## 1,4-dihydroxy-2-naphthoyl-CoA hydrolase (menI) in Escherichia coli [P77781]

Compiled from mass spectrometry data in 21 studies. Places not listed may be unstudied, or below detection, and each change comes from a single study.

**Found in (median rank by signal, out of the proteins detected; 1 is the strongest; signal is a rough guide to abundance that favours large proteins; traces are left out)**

• cultured cells — no. 1000 of 2000 (17 studies, middle half 880 to 1300)
• biofilm — no. 1600 of 2500 (1 study)
• cultured cells (Escherichia coli with Escherichia virus T7) — no. 1700 of 2700 (1 study)

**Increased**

• Escherichia coli K-12 MG1655 cells grown in Gutnick minimal medium and nitrogen-starved for 24 h | hfq deletion vs wild type | 2.7× (n=3)

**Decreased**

• uropathogenic Escherichia coli CFT073 cells grown in MOPS glucose minimal medium | fur deletion vs wild type, anaerobic growth | 2.5× (n=3)
• Escherichia coli K-12 MG1655 cells grown in MOPS glucose minimal medium | fur deletion vs wild type, anaerobic growth | 3.2× (n=3)
• Escherichia coli K-12 MG1655 cells grown in MOPS glucose minimal medium | fur deletion vs wild type, aerobic growth | 3.4× (n=3)
• Escherichia coli K-12 MG1655 cells grown in Gutnick minimal medium and nitrogen-starved for 24 h | sdsR deletion vs wild type | 1.5× (n=3)
• Escherichia coli K-12 MG1655 cultures | 5x rnpA49 amplification vs rnpA49 parent, both at 40 C | 1.4× (n=2)
• Escherichia coli BW25113 cells grown in M9 minimal medium | glucose plus casamino acids vs glucose only, wild type | 2× (n=3)
• Escherichia coli BW25113 cells grown in M9 minimal medium | glucose plus casamino acids vs glucose only, argR deletion | 1.6× (n=3)
• Escherichia coli cells grown in M9 minimal medium | glucose plus casamino acids vs glucose only, strain LY177 | 1.8× (n=3)
• Escherichia coli BW25113 cells grown in Mueller Hinton broth, exponential phase | tolC ybjP double deletion vs wild type, exponential phase | 3.4× (n=3)
• Escherichia coli BW25113 cells grown in Mueller Hinton broth, stationary phase | tolC ybjP double deletion vs wild type, stationary phase | 1.8× (n=3)